# Proteome response of Salmonella Typhimurium to 1 mM 1-methylindole

Salmonella Typhimurium SL1344 was grown for 4 h in high-salt Luria broth with 1 mM 1-methylindole or with DMSO vehicle. 1-Methylindole carries a methyl group on the ring nitrogen, which removes the N–H group thought to let indole act as a protonophore. In invasion assays it is less potent than indole or the C-methylated indoles.

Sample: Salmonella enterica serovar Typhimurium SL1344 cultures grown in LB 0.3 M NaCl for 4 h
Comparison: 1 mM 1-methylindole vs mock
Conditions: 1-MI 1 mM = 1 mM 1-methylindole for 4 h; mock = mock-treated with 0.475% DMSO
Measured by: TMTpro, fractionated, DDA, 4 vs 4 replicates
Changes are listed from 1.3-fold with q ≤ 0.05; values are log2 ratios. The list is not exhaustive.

Of 2446 proteins tested, 45 were higher and 68 lower in “1-MI 1 mM” than in “mock”.

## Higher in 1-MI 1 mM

| id | name | log2 ratio | same direction in |
| --- | --- | --- | --- |
| citT | citrate carrier | +1.7 | 4/4 |
| citF | citrate lyase alpha chain | +1.1 | 4/4 |
| yciG | conserved hypothetical protein | +1.0 | 4/4 |
| FQ312003.1_prot_CBW17538.1_1442 | conserved hypothetical protein | +1.0 | 4/4 |
| ymdF | conserved hypothetical protein | +1.0 | 4/4 |
| katN | catalase | +0.8 | 4/4 |
| gcpA | Biofilm formation in nutrient-deficient medium, ATM | +0.7 | 2/2 |
| kdpB | potassium-transporting ATPase B chain | +0.7 | 4/4 |
| xylR | xylose operon regulatory protein | +0.6 | 4/4 |
| katE | catalase HPII | +0.6 | 4/4 |
| acnA | aconitate hydratase 1 (citrate hydro-lyase 1) | +0.5 | 4/4 |
| FQ312003.1_prot_CBW17564.1_1468 | hypothetical secreted hydrolase | +0.5 | 4/4 |
| FQ312003.1_prot_CBW18011.2_1916 | conserved hypothetical protein | +0.5 | 4/4 |
| cyoB | cytochrome o ubiquinol oxidase subunit I | +0.5 | 4/4 |
| FQ312003.1_prot_CBW17291.1_1192 | hypothetical membrane protein | +0.5 | 4/4 |
| cadA | lysine decarboxylase | +0.5 | 4/4 |
| FQ312003.1_prot_CBW16455.1_355 | probable terminal oxidase subunit I | +0.5 | 3/3 |
| hutH | histidine ammonia-lyase | +0.5 | 4/4 |
| FQ312003.1_prot_CBW18868.1_2776 | hypothetical exported protein | +0.5 | 4/4 |
| FQ312003.1_prot_CBW17584.1_1488 | hypothetical hydrolase | +0.5 | 4/4 |
| poxB | pyruvate dehydrogenase | +0.5 | 4/4 |
| rpoS | RNA polymerase sigma subuni | +0.4 | 4/4 |
| FQ312003.1_prot_CBW18475.1_2382 | hypothetical decarboxylase | +0.4 | 4/4 |
| FQ312003.1_prot_CBW17583.1_1487 | glycogen debranching protein | +0.4 | 4/4 |
| FQ312003.1_prot_CBW16892.1_793 | HlyD-family secretion protein | +0.4 | 4/4 |
| narY | respiratory nitrate reductase 2 beta chain | +0.4 | 4/4 |
| nifJ | pyruvate | +0.4 | 4/4 |
| ramR | Regulation of MDR efflux | +0.4 | 4/4 |
| FQ312003.1_prot_CBW18823.1_2731 | bacteriophage P4 DNA primase | +0.4 | 4/4 |
| ybhS | hypothetical inner membrane protein | +0.4 | 4/4 |
| narZ | respiratory nitrate reductase 2 alpha chain | +0.4 | 4/4 |
| fbaB | fructose-bisphosphate aldolase class I | +0.4 | 4/4 |
| ycgB | conserved hypothetical protein | +0.4 | 3/3 |
| treF | cytoplasmic trehalase | +0.4 | 4/4 |
| putA |  | +0.4 | 4/4 |
| yciE | conserved hypothetical protein | +0.4 | 4/4 |
| FQ312003.1_prot_CBW20539.1_4453 | hypothetical aldehyde dehydrogenase | +0.4 | 4/4 |
| narH | respiratory nitrate reductase 1 beta chain | +0.4 | 4/4 |
| ldcC | lysine decarboxylase | +0.4 | 4/4 |
| aldB | aldehyde dehydrogenase B | +0.4 | 4/4 |
| narG | respiratory nitrate reductase 1 alpha chain | +0.4 | 4/4 |
| nuoG | NADH dehydrogenase I chain G | +0.4 | 4/4 |
| gcd | glucose dehydrogenase | +0.4 | 4/4 |
| nuoC | NADH dehydrogenase I chain C | +0.4 | 4/4 |
| adi | arginine decarboxylase | +0.4 | 4/4 |

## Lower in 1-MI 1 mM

| id | description | log2 ratio | same direction in |
| --- | --- | --- | --- |
| sipB | pathogenicity island 1 Type III secretion system effector protein | -3.9 | 4/4 |
| sicA | type III secretion-associated chaperone | -3.9 | 4/4 |
| sipA | Cell invasion protein SipA | -3.3 | 4/4 |
| spaO | surface presentation of antigens protein (associated with type III secretion and virulence) | -3.3 | 4/4 |
| sopA | Type III secretion system effector protein SopA-required for invasion and bacterial escape from the SCV | -3.2 | 4/4 |
| invJ | surface presentation of antigens protein (associated with type III secretion and virulence) | -3.2 | 4/4 |
| sopB |  | -3.1 | 4/4 |
| sctB1 | SPI-1 type 3 secretion system translocon protein SctB | -3.1 | 4/4 |
| siiC | hypothetical type-I secretion protein | -2.6 | 4/4 |
| prgH | type III secretion apparatus component | -2.5 | 4/4 |
| sipD | pathogenicity island 1 Type III secretion system apparatus-part of the Translocon | -2.5 | 4/4 |
| prgI | type III secretion system apparatus | -2.5 | 4/4 |
| sctL1 | SPI-1 type 3 secretion system stator protein | -2.4 | 4/4 |
| FQ312003.1_prot_CBW17359.1_1260 | hypothetical outer membrane protein | -2.4 | 4/4 |
| invH | SPI-1 type 3 secretion system pilotin | -2.4 | 4/4 |
| invA | secretory apparatus of type III secretion system | -2.4 | 4/4 |
| sopE | Type III secretion system effector protein, invasion-associated secreted protein-by rearranging the actin cytoskeleton and disrupting tight junctions | -2.3 | 2/2 |
| sopD | Type III secretion system effector protein-involved in bacterial invasion, also promotes secretion or accumulation of fluid | -2.3 | 3/3 |
| invB | chaperone protein for type III secretion system effectors | -2.3 | 4/4 |
| invC | secretory apparatus ATP synthase (associated with virulence) | -2.3 | 4/4 |
| siiE | large repetitive protein | -2.2 | 4/4 |
| hilA | invasion protein regulator | -2.2 | 4/4 |
| siiB | hypothetical integral membrane protein | -2.2 | 4/4 |
| invG | type III secretion system secretory apparatus | -2.0 | 4/4 |
| sptP | Type III secretion system effector protein, Inhibits Cdc42 and Ra | -1.9 | 4/4 |
| slrP | Type III secretion system effector protein, leucine rich repeat-Acts as a ubiquitin ligase for thioredoxin. Also targets the ERdj3 chaperone of mammalian cells | -1.8 | 4/4 |
| spaP | type III secretion system secretory apparatus | -1.8 | 3/3 |
| sirC | Transcriptional regulator SirC | -1.6 | 2/2 |
| pipC | cell invasion protein | -1.4 | 4/4 |
| prgK | type III secretion system apparatus | -1.2 | 4/4 |
| pagC | outer membrane invasion protein (PagC) | -1.1 | 2/2 |
| FQ312003.1_prot_CBW19211.1_3119 | hypothetical protein | -1.0 | 4/4 |
| pduS | propanediol utilization ferredoxin | -1.0 | 2/2 |
| pduD | diol dehydratase medium subunit | -0.9 | 4/4 |
| pduE | diol dehydratase small subunit | -0.9 | 4/4 |
| FQ312003.1_prot_CBW17663.1_1567 | possible methyltransferase | -0.8 | 4/4 |
| pduA | hypothetical propanediol utilization protein | -0.8 | 4/4 |
| tdcD | propionate kinase | -0.8 | 4/4 |
| tdcB | catabolic threonine dehydratase | -0.7 | 4/4 |
| FQ312003.1_prot_CBW17864.1_1769 | hypothetical exported protein | -0.7 | 4/4 |
| pduB | hypothetical propanediol utilization protein PduB | -0.7 | 4/4 |
| pduJ | propanediol utilization protein | -0.6 | 3/3 |
| FQ312003.1_prot_CBW17060.1_961 | hypothetical bacteriophage lipoprotein | -0.6 | 4/4 |
| yjiH | hypothetical membrane protein | -0.6 | 4/4 |
| cstAb | probable carbon starvation protein | -0.6 | 4/4 |
| pgtE | outer membrane protease E | -0.6 | 4/4 |
| dhaB | glycerol dehydratase large subunit | -0.6 | 4/4 |
| sdaC | serine transporter | -0.6 | 4/4 |
| ilvC | ketol-acid reductoisomerase | -0.6 | 4/4 |
| fliS | flagellar protein FliS | -0.5 | 4/4 |
| caiF | transcriptional activator CaiF | -0.5 | 2/2 |
| FQ312003.1_prot_CBW18540.1_2447 | hypothetical protein | -0.5 | 4/4 |
| FQ312003.1_prot_CBW20095.1_4008 | hypothetical protein | -0.5 | 4/4 |
| FQ312003.1_prot_CBW17967.1_1872 | hypothetical exported protein | -0.5 | 4/4 |
| HE654724.1_prot_CCF76766.1_58 | putative carbonic anhydrase | -0.5 | 4/4 |
| pagP | antimicrobial peptide resistance and lipid A acylation protein | -0.5 | 2/2 |
| napB | cytochrome c-type protein NapB precursor | -0.5 | 3/3 |
| flgI | Flagellar P-ring protein precursor | -0.5 | 4/4 |
| idnO | gluconate 5-dehydrogenase (ec 1.1.1.69) (5-keto-d-gluconate 5-reductase) | -0.5 | 3/3 |
| fliZ | FliZ protein | -0.4 | 4/4 |
| nanA | N-acetylneuraminate lyase | -0.4 | 4/4 |
| srfA | virulence protein | -0.4 | 4/4 |
| FQ312003.1_prot_CBW19287.1_3196 | methyl-accepting chemotaxis protein II | -0.4 | 4/4 |
| fliM | flagellar motor switch protein FliM | -0.4 | 4/4 |
| fliL | flagella biosynthesis protein | -0.4 | 4/4 |
| rnk | regulator of nucleoside diphosphate kinase | -0.4 | 4/4 |
| FQ312003.1_prot_CBW18385.1_2291 | hypothetical receptor/regulator protein | -0.4 | 4/4 |
| ydjN | hypothetical sodium:dicarboxylate symporter | -0.4 | 3/3 |

At this dose, SPI-1 secretion proteins and effectors are still strongly reduced, with SipB and SicA each around 15-fold lower, and SPI-4 proteins also fall. The largest increases are in the citrate carrier CitT and citrate lyase alpha chain CitF, alongside the catalases KatE and KatN and RpoS.